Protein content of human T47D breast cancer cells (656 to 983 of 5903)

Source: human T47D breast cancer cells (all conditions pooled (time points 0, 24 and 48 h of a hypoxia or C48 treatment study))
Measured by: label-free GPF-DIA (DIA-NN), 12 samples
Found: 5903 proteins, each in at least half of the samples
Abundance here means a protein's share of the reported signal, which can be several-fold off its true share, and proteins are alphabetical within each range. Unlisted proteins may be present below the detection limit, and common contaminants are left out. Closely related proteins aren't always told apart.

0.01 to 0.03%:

| gene | protein name |
| --- | --- |
| ABCE1 | ATP-binding cassette sub-family E member 1 |
| ABCF3 | ATP-binding cassette sub-family F member 3 |
| ABHD11 | sn-1-specific diacylglycerol lipase ABHD11 |
| ACOT1 | Acyl-coenzyme A thioesterase 1 |
| ACOT7 | Cytosolic acyl coenzyme A thioester hydrolase |
| ACOX1 | Peroxisomal acyl-coenzyme A oxidase 1 |
| ACP1 | Low molecular weight phosphotyrosine protein phosphatase |
| ACTL6A | Actin-like protein 6A |
| ACTR1A | Alpha-centractin |
| ADAR | Double-stranded RNA-specific adenosine deaminase |
| ADH5 | Alcohol dehydrogenase class-3 |
| AGR3 | Anterior gradient protein 3 |
| AHCYL1 | S-adenosylhomocysteine hydrolase-like protein 1 |
| AIP | AH receptor-interacting protein |
| AKR7A2 | Aflatoxin B1 aldehyde reductase member 2 |
| ALDH18A1 | Delta-1-pyrroline-5-carboxylate synthase |
| ALDH6A1 | Methylmalonate-semialdehyde/malonate-semialdehyde dehydrogenase [acylating], mitochondrial |
| ANXA4 | Annexin A4 |
| AP1G1 | AP-1 complex subunit gamma-1 |
| AP1M2 | AP-1 complex subunit mu-2 |
| AP2A1 | AP-2 complex subunit alpha-1 |
| AP2B1 | AP-2 complex subunit beta |
| AP2S1 | AP-2 complex subunit sigma |
| APEH | Acylamino-acid-releasing enzyme |
| API5 | Apoptosis inhibitor 5 |
| APMAP | Adipocyte plasma membrane-associated protein |
| ARF6 | ADP-ribosylation factor 6 |
| ARL6IP1 | ADP-ribosylation factor-like protein 6-interacting protein 1 |
| ARL6IP5 | PRA1 family protein 3 |
| ARL8B | ADP-ribosylation factor-like protein 8B |
| ARPC5L | Actin-related protein 2/3 complex subunit 5-like protein |
| ASNS | Asparagine synthetase [glutamine-hydrolyzing] |
| ATL3 | Atlastin-3 |
| ATP1B3 | Sodium/potassium-transporting ATPase subunit beta-3 |
| ATP5F1D | ATP synthase F(1) complex subunit delta, mitochondrial |
| ATP5MK | ATP synthase F(0) complex subunit k, mitochondrial |
| ATP6V1A | V-type proton ATPase catalytic subunit A |
| ATP6V1E1 | V-type proton ATPase subunit E 1 |
| BAG6 | Large proline-rich protein BAG6 |
| BCAM | Basal cell adhesion molecule |
| BCLAF1 | Bcl-2-associated transcription factor 1 |
| BDH1 | D-beta-hydroxybutyrate dehydrogenase, mitochondrial |
| BTF3L4 | Transcription factor BTF3 homolog 4 |
| C11orf98 | Uncharacterized protein C11orf98 |
| CA12 | Carbonic anhydrase 12 |
| CALU | Calumenin |
| CAPNS1 | Calpain small subunit 1 |
| CARS1 | Cysteine--tRNA ligase, cytoplasmic |
| CAT | Catalase |
| CCAR2 | Cell cycle and apoptosis regulator protein 2 |
| CCDC6 | Coiled-coil domain-containing protein 6 |
| CDH1 | Cadherin-1 |
| CELF1 | CUGBP Elav-like family member 1 |
| CERS2 | Ceramide synthase 2 |
| CHMP1A | Charged multivesicular body protein 1a |
| CHMP2A | Charged multivesicular body protein 2a |
| CHMP4B | Charged multivesicular body protein 4b |
| CIRBP | Cold-inducible RNA-binding protein |
| CLNS1A | Methylosome subunit pICln |
| CMPK1 | UMP-CMP kinase |
| CNN3 | Calponin-3 |
| COPB2 | Coatomer subunit beta' |
| COPG1 | Coatomer subunit gamma-1 |
| COTL1 | Coactosin-like protein |
| CRKL | Crk-like protein |
| CSDE1 | Cold shock domain-containing protein E1 |
| CSK | Tyrosine-protein kinase CSK |
| CSNK1A1 | Casein kinase I isoform alpha |
| CSNK2A1 | Casein kinase II subunit alpha |
| CSNK2B | Casein kinase II subunit beta |
| CTNNB1 | Catenin beta-1 |
| CTNNBL1 | Beta-catenin-like protein 1 |
| DARS2 | Aspartate--tRNA ligase, mitochondrial |
| DAZAP1 | DAZ-associated protein 1 |
| DBNL | Drebrin-like protein |
| DCTN2 | Dynactin subunit 2 |
| DDX1 | ATP-dependent RNA helicase DDX1 |
| DDX39A | ATP-dependent RNA helicase DDX39A |
| DDX3X | ATP-dependent RNA helicase DDX3X |
| DECR1 | 2,4-dienoyl-CoA reductase [(3E)-enoyl-CoA-producing], mitochondrial |
| DHCR24 | Delta(24)-sterol reductase |
| DHCR7 | 7-dehydrocholesterol reductase |
| DHTKD1 | 2-oxoadipate dehydrogenase complex component E1 |
| DIABLO | Diablo IAP-binding mitochondrial protein |
| DLD | Dihydrolipoyl dehydrogenase, mitochondrial |
| DNAJA2 | DnaJ homolog subfamily A member 2 |
| DNAJA3 | DnaJ homolog subfamily A member 3, mitochondrial |
| DNPH1 | 5-hydroxymethyl-dUMP N-hydrolase |
| DPM3 | Dolichol-phosphate mannosyltransferase subunit 3 |
| DTYMK | Thymidylate kinase |
| ECI1 | Enoyl-CoA delta isomerase 1, mitochondrial |
| EDF1 | Endothelial differentiation-related factor 1 |
| EEF1E1 | Eukaryotic translation elongation factor 1 epsilon-1 |
| EFTUD2 | 116 kDa U5 small nuclear ribonucleoprotein component |
| EIF1AX | Eukaryotic translation initiation factor 1A, X-chromosomal |
| EIF2A | Eukaryotic translation initiation factor 2A |
| EIF2B5 | Translation initiation factor eIF2B subunit epsilon |
| EIF3D | Eukaryotic translation initiation factor 3 subunit D |
| EIF3H | Eukaryotic translation initiation factor 3 subunit H |
| EIF3I | Eukaryotic translation initiation factor 3 subunit I |
| EIF3J | Eukaryotic translation initiation factor 3 subunit J |
| EIF3K | Eukaryotic translation initiation factor 3 subunit K |
| EIF3M | Eukaryotic translation initiation factor 3 subunit M |
| EIF4G2 | Eukaryotic translation initiation factor 4 gamma 2 |
| EIF5 | Eukaryotic translation initiation factor 5 |
| ELOB | Elongin-B |
| ENAH | Protein enabled homolog |
| ENOPH1 | Enolase-phosphatase E1 |
| ENSA | Alpha-endosulfine |
| EPS8L2 | Epidermal growth factor receptor kinase substrate 8-like protein 2 |
| ERGIC3 | Endoplasmic reticulum-Golgi intermediate compartment protein 3 |
| FAM162A | Protein FAM162A |
| FARSA | Phenylalanine--tRNA ligase alpha subunit |
| FDXR | NADPH:adrenodoxin oxidoreductase, mitochondrial |
| FKBP10 | Peptidyl-prolyl cis-trans isomerase FKBP10 |
| FKBP5 | Peptidyl-prolyl cis-trans isomerase FKBP5 |
| FUBP3 | Far upstream element-binding protein 3 |
| GAGE12B/GAGE12H/GAGE7/… | G antigen 12B/C/D/E |
| GALE | UDP-glucose 4-epimerase |
| GALK1 | Galactokinase |
| GAPVD1 | GTPase-activating protein and VPS9 domain-containing protein 1 |
| GFM1 | Elongation factor G, mitochondrial |
| GGCT | Gamma-glutamylcyclotransferase |
| GLG1 | Golgi apparatus protein 1 |
| GNAI2 | Guanine nucleotide-binding protein G(i) subunit alpha-2 |
| GNAI3 | Guanine nucleotide-binding protein G(i) subunit alpha-3 |
| GNG12 | Guanine nucleotide-binding protein G(I)/G(S)/G(O) subunit gamma-12 |
| GNL1 | Guanine nucleotide-binding protein-like 1 |
| GNPNAT1 | Glucosamine 6-phosphate N-acetyltransferase |
| GPAA1 | GPI-anchor transamidase component GPAA1 |
| GPS1 | COP9 signalosome complex subunit 1 |
| GRPEL1 | GrpE protein homolog 1, mitochondrial |
| GTF2I | General transcription factor II-I |
| HACD3 | Very-long-chain (3R)-3-hydroxyacyl-CoA dehydratase 3 |
| HADH | Hydroxyacyl-coenzyme A dehydrogenase, mitochondrial |
| HDLBP | Vigilin |
| HEXB | Beta-hexosaminidase subunit beta |
| HIBADH | 3-hydroxyisobutyrate dehydrogenase, mitochondrial |
| HMGB3 | High mobility group protein B3 |
| HMGN3 | High mobility group nucleosome-binding domain-containing protein 3 |
| HNRNPAB | Heterogeneous nuclear ribonucleoprotein A/B |
| HNRNPH3 | Heterogeneous nuclear ribonucleoprotein H3 |
| HP1BP3 | Heterochromatin protein 1-binding protein 3 |
| HSD17B4 | Peroxisomal multifunctional enzyme type 2 |
| HSPH1 | Heat shock protein 105 kDa |
| HUWE1 | E3 ubiquitin-protein ligase HUWE1 |
| IDE | Insulin-degrading enzyme |
| IPO7 | Importin-7 |
| ISYNA1 | Inositol-3-phosphate synthase 1 |
| ITPK1 | Inositol-tetrakisphosphate 1-kinase |
| IVD | Isovaleryl-CoA dehydrogenase, mitochondrial |
| JPT1 | Jupiter microtubule associated homolog 1 |
| KTN1 | Kinectin |
| LMAN1 | Protein ERGIC-53 |
| LMNB2 | Lamin-B2 |
| LSM3 | U6 snRNA-associated Sm-like protein LSm3 |
| LTA4H | Leukotriene A-4 hydrolase |
| LUC7L2 | Putative RNA-binding protein Luc7-like 2 |
| MACROD1 | ADP-ribose glycohydrolase MACROD1 |
| MAGED2 | Melanoma-associated antigen D2 |
| MAGOH/MAGOHB | Protein mago nashi homolog |
| MAP4 | Microtubule-associated protein 4 |
| MAPK14 | Mitogen-activated protein kinase 14 |
| MAPRE1 | Microtubule-associated protein RP/EB family member 1 |
| MCM4 | DNA replication licensing factor MCM4 |
| MCM6 | DNA replication licensing factor MCM6 |
| MGP | Matrix Gla protein |
| MPDU1 | Mannose-P-dolichol utilization defect 1 protein |
| MRPS34 | Small ribosomal subunit protein mS34 |
| MRRF | Ribosome-recycling factor, mitochondrial |
| MTDH | Protein LYRIC |
| MTHFD2 | Bifunctional methylenetetrahydrofolate dehydrogenase/cyclohydrolase, mitochondrial |
| MYO1C | Unconventional myosin-Ic |
| NANS | N-acetylneuraminate-9-phosphate synthase |
| NARS1 | Asparagine--tRNA ligase, cytoplasmic |
| NASP | Nuclear autoantigenic sperm protein |
| NAT10 | RNA cytidine acetyltransferase |
| NAXE | NAD(P)H-hydrate epimerase |
| NDUFA13 | NADH dehydrogenase [ubiquinone] 1 alpha subcomplex subunit 13 |
| NDUFA8 | NADH dehydrogenase [ubiquinone] 1 alpha subcomplex subunit 8 |
| NDUFB11 | NADH dehydrogenase [ubiquinone] 1 beta subcomplex subunit 11, mitochondrial |
| NDUFB4 | NADH dehydrogenase [ubiquinone] 1 beta subcomplex subunit 4 |
| NDUFB6 | NADH dehydrogenase [ubiquinone] 1 beta subcomplex subunit 6 |
| NEDD8 | Ubiquitin-like protein NEDD8 |
| NMT1 | Glycylpeptide N-tetradecanoyltransferase 1 |
| NNT | NAD(P) transhydrogenase, mitochondrial |
| NOP58 | Nucleolar protein 58 |
| NPM3 | Nucleoplasmin-3 |
| NSDHL | Sterol-4-alpha-carboxylate 3-dehydrogenase, decarboxylating |
| NSF | Vesicle-fusing ATPase |
| NSFL1C | NSFL1 cofactor p47 |
| NSUN2 | RNA cytosine C(5)-methyltransferase NSUN2 |
| NUDT5 | ADP-sugar pyrophosphatase |
| NUP93 | Nuclear pore complex protein Nup93 |
| NUTF2 | Nuclear transport factor 2 |
| OLA1 | Obg-like ATPase 1 |
| PCMT1 | Protein-L-isoaspartate(D-aspartate) O-methyltransferase |
| PDCD5 | Programmed cell death protein 5 |
| PDCD6 | Programmed cell death protein 6 |
| PDXDC1 | Pyridoxal-dependent decarboxylase domain-containing protein 1 |
| PFDN2 | Prefoldin subunit 2 |
| PFDN5 | Prefoldin subunit 5 |
| PFKL | ATP-dependent 6-phosphofructokinase, liver type |
| PFKM | ATP-dependent 6-phosphofructokinase, muscle type |
| PGAM5 | Serine/threonine-protein phosphatase PGAM5, mitochondrial |
| PGLS | 6-phosphogluconolactonase |
| PLIN3 | Perilipin-3 |
| PLS3 | Plastin-3 |
| PMVK | Phosphomevalonate kinase |
| POR | NADPH--cytochrome P450 reductase |
| PPP1CC | Serine/threonine-protein phosphatase PP1-gamma catalytic subunit |
| PPP3CA | Protein phosphatase 3 catalytic subunit alpha |
| PRPS2 | Ribose-phosphate pyrophosphokinase 2 |
| PSMB3 | Proteasome subunit beta type-3 |
| PSMB4 | Proteasome subunit beta type-4 |
| PSMC4 | 26S proteasome regulatory subunit 6B |
| PSMD1 | 26S proteasome non-ATPase regulatory subunit 1 |
| PSMD4 | 26S proteasome non-ATPase regulatory subunit 4 |
| PSMD6 | 26S proteasome non-ATPase regulatory subunit 6 |
| PSMD7 | 26S proteasome non-ATPase regulatory subunit 7 |
| PSMD8 | 26S proteasome non-ATPase regulatory subunit 8 |
| PSME2 | Proteasome activator complex subunit 2 |
| PTGES | Prostaglandin E synthase |
| PTPA | Serine/threonine-protein phosphatase 2A activator |
| PYCR1 | Pyrroline-5-carboxylate reductase 1, mitochondrial |
| PYGB | Glycogen phosphorylase, brain form |
| RAB25 | Ras-related protein Rab-25 |
| RAB35 | Ras-related protein Rab-35 |
| RAE1 | mRNA export factor RAE1 |
| RALY | RNA-binding protein Raly |
| RANBP1 | Ran-specific GTPase-activating protein |
| RAP1B | Ras-related protein Rap-1b |
| RBM14 | RNA-binding protein 14 |
| RBM3 | RNA-binding protein 3 |
| RBM8A | RNA-binding protein 8A |
| RCC1 | Regulator of chromosome condensation |
| RCC2 | Protein RCC2 |
| RCN1 | Reticulocalbin-1 |
| RDX | Radixin |
| RECQL | ATP-dependent DNA helicase Q1 |
| RFC5 | Replication factor C subunit 5 |
| RPL36A | Large ribosomal subunit protein eL42 |
| RPL39/RPL39P5 | Large ribosomal subunit protein eL39 |
| RPS27L | Ribosomal protein eS27-like |
| RPS29 | Small ribosomal subunit protein uS14 |
| RRM1 | Ribonucleoside-diphosphate reductase large subunit |
| RSL1D1 | Ribosomal L1 domain-containing protein 1 |
| RTRAF | RNA transcription, translation and transport factor protein |
| S100A13 | Protein S100-A13 |
| SAP18 | Histone deacetylase complex subunit SAP18 |
| SAR1A | Small COPII coat GTPase SAR1A |
| SARNP | SAP domain-containing ribonucleoprotein |
| SATB1 | DNA-binding protein SATB1 |
| SCAMP3 | Secretory carrier-associated membrane protein 3 |
| SDHA | Succinate dehydrogenase [ubiquinone] flavoprotein subunit, mitochondrial |
| SEC24C | Protein transport protein Sec24C |
| SEC61A1 | Protein transport protein Sec61 subunit alpha isoform 1 |
| SEC61B | Protein transport protein Sec61 subunit beta |
| SEC62 | Translocation protein SEC62 |
| SEPTIN2 | Septin-2 |
| SERF2 | Small EDRK-rich factor 2 |
| SERPINB6 | Serpin B6 |
| SF1 | Splicing factor 1 |
| SF3A1 | Splicing factor 3A subunit 1 |
| SFXN1 | Sideroflexin-1 |
| SFXN2 | Sideroflexin-2 |
| SLC1A5 | Neutral amino acid transporter B(0) |
| SLC25A11 | Mitochondrial 2-oxoglutarate/malate carrier protein |
| SLC25A24 | Mitochondrial adenyl nucleotide antiporter SLC25A24 |
| SLIRP | SRA stem-loop-interacting RNA-binding protein, mitochondrial |
| SND1 | Staphylococcal nuclease domain-containing protein 1 |
| SNRPA1 | U2 small nuclear ribonucleoprotein A' |
| SNRPE | Small nuclear ribonucleoprotein E |
| SON | Protein SON |
| SPCS2 | Signal peptidase complex subunit 2 |
| SPTAN1 | Spectrin alpha chain, non-erythrocytic 1 |
| SRP68 | Signal recognition particle subunit SRP68 |
| SRPRB | Signal recognition particle receptor subunit beta |
| SRRM2 | Serine/arginine repetitive matrix protein 2 |
| SRSF11 | Serine/arginine-rich splicing factor 11 |
| SRSF9 | Serine/arginine-rich splicing factor 9 |
| SSRP1 | FACT complex subunit SSRP1 |
| STAU1 | Double-stranded RNA-binding protein Staufen homolog 1 |
| STOML2 | Stomatin-like protein 2, mitochondrial |
| STRAP | Serine-threonine kinase receptor-associated protein |
| STT3B | Dolichyl-diphosphooligosaccharide--protein glycosyltransferase subunit STT3B |
| STUB1 | E3 ubiquitin-protein ligase CHIP |
| SUPT16H | FACT complex subunit SPT16 |
| TAF15 | TATA-binding protein-associated factor 2N |
| TBCA | Tubulin-specific chaperone A |
| TECR | Very-long-chain enoyl-CoA reductase |
| TFAM | Transcription factor A, mitochondrial |
| TFG | Protein TFG |
| THRAP3 | Thyroid hormone receptor-associated protein 3 |
| TIAL1 | Nucleolysin TIAR |
| TMED4 | Transmembrane emp24 domain-containing protein 4 |
| TMEM126A | Transmembrane protein 126A |
| TMX1 | Thioredoxin-related transmembrane protein 1 |
| TOP1 | DNA topoisomerase 1 |
| TOP2A | DNA topoisomerase 2-alpha |
| TPI1 | Triosephosphate isomerase |
| TRA2B | Transformer-2 protein homolog beta |
| TRIM25 | E3 ubiquitin/ISG15 ligase TRIM25 |
| TRIP13 | Pachytene checkpoint protein 2 homolog |
| TRMT112 | Multifunctional methyltransferase subunit TRM112-like protein |
| TTLL12 | Tubulin--tyrosine ligase-like protein 12 |
| TUBB6 | Tubulin beta-6 chain |
| TXNL1 | Thioredoxin-like protein 1 |
| TXNRD1 | Thioredoxin reductase 1, cytoplasmic |
| U2AF1 | Splicing factor U2AF 35 kDa subunit |
| UBE2I | SUMO-conjugating enzyme UBC9 |
| UBE2L3 | Ubiquitin-conjugating enzyme E2 L3 |
| UBE2V1 | Ubiquitin-conjugating enzyme E2 variant 1 |
| UBE2V2 | Ubiquitin-conjugating enzyme E2 variant 2 |
| UBFD1 | Ubiquitin domain-containing protein UBFD1 |
| UBXN1 | UBX domain-containing protein 1 |
| UCHL5 | Ubiquitin carboxyl-terminal hydrolase isozyme L5 |
| UFC1 | Ubiquitin-fold modifier-conjugating enzyme 1 |
| UMPS | Uridine 5'-monophosphate synthase |
| UQCRB | Cytochrome b-c1 complex subunit 7 |
| UQCRC2 | Cytochrome b-c1 complex subunit 2, mitochondrial |
| USP5 | Ubiquitin carboxyl-terminal hydrolase 5 |
| VPS26A | Vacuolar protein sorting-associated protein 26A |
| VPS4B | Vacuolar protein sorting-associated protein 4B |
| WARS1 | Tryptophan--tRNA ligase, cytoplasmic |
| XPOT | Exportin-T |
| YARS1 | Tyrosine--tRNA ligase, cytoplasmic |
| ZNRD2 | Protein ZNRD2 |